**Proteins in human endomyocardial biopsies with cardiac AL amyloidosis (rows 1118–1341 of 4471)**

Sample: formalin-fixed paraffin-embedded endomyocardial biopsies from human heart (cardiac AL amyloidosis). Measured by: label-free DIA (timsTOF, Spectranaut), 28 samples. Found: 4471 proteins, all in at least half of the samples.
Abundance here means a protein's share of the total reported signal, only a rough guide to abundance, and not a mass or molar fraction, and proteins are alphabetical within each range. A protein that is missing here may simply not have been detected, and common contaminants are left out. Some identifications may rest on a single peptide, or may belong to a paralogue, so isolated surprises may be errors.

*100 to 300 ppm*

* DSC2
* IMPA1
* MYL9

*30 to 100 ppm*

* AAMDC
* ABCB7
* ACAD9
* ACTA2
* ACTR3
* ACTR3B
* ADAMTS1
* ADAMTSL3
* ADD3
* ADRM1
* ALAD
* AP2S1
* APEH
* APMAP
* APOOL
* ARL3
* ARL8B
* ARPC5L
* BCKDHB
* BCKDK
* CAP1
* CAPNS1
* CAPZB
* CARD19
* CBR3
* CCT4
* CCT5
* CD99
* CDC42
* CDS2
* CFB
* CFHR3
* CIRBP
* CISD2
* CLIC4
* COPS3
* COQ10A
* COQ3
* COQ7
* CPT2
* CYB5B
* D2HGDH
* DCTN1
* DDAH2
* DDX3X
* DMAC2L
* DNAJA2
* DNAJB4
* DNAJB6
* EFEMP1
* EHD1
* EIF3C
* EPHX1
* ERP29
* ERP44
* F13A1
* FARSA
* FARSB
* FMC1
* FN3K
* FSCN1
* FUBP1
* FXR2
* GARS1
* GASK1B
* GDI1
* GFM1
* GM2A
* GNB1
* GNG12
* GPT
* GPX1
* H1-10
* HARS2
* HINT1
* HINT2
* HSD17B4
* HSDL1
* HSPA4L
* IARS1
* IBA57
* IGHV3-72
* IGKV4-1
* IPO5
* KARS1
* KRT19
* LAMTOR1
* LAMTOR3
* LCLAT1
* LIMCH1
* LMAN1
* LRRC47
* LTBP1
* LTBP4
* MACF1
* MAP3K20
* MCAM
* MCEE
* MFAP5
* MICOS13
* MLEC
* MMAB
* MOGS
* MPST
* MRPL1
* MRPS11
* MRPS22
* MRPS23
* MRPS28
* MRPS5
* MSRB2
* MXRA7
* NAP1L1
* NAP1L4
* NCAM1
* NDRG2
* NDUFAF2
* NEDD4L
* NFU1
* NHLRC2
* NIPSNAP1
* NIPSNAP3A
* NIT2
* NME3
* NONO
* NPLOC4
* NUBPL
* NUDT4
* OLFML3
* OPLAH
* PABPC1
* PABPC4
* PALM2AKAP2
* PCYT2
* PDCD6IP
* PDK2
* PGK2
* PI4KA
* PITRM1
* PLS3
* PLTP
* PNPT1
* POPDC2
* PPP1R7
* PRKAA2
* PRPH
* PRXL2A
* PSMA5
* PSMA7
* PSMD12
* PTGR1
* PTPA
* PXDN
* QKI
* RAB5C
* RABEP1
* RABL3
* RBP4
* RHOC
* RPL17
* RPL24
* RPL28
* RPL34
* RPL5
* RPS2
* RPS24
* RTRAF
* S100A10
* SAA4
* SARM1
* SCARB2
* SEC22B
* SERPINB1
* SFXN1
* SH3GLB1
* SIAE
* SLC27A1
* SLC27A6
* SLC2A1
* SLC2A4
* SLC44A2
* SNRPE
* SNRPG
* SNTB2
* SNX3
* SRSF4
* SRSF7
* STING1
* STT3A
* SVEP1
* SVIL
* SYNGR2
* TAGLN
* TANGO2
* TFG
* THSD4
* TIMMDC1
* TKT
* TMSB4X
* TMX4
* TNPO1
* TOLLIP
* TOM1L2
* TPD52L2
* TPP1
* TRIM28
* TSFM
* TXNDC5
* TXNRD1
* TXNRD2
* UBE2D3/UBE2D2
* UBE2L3
* UBQLN1
* UFM1
* UQCR11
* USO1
* UTRN
* VAPA
* WBP2
* WFS1
* YWHAH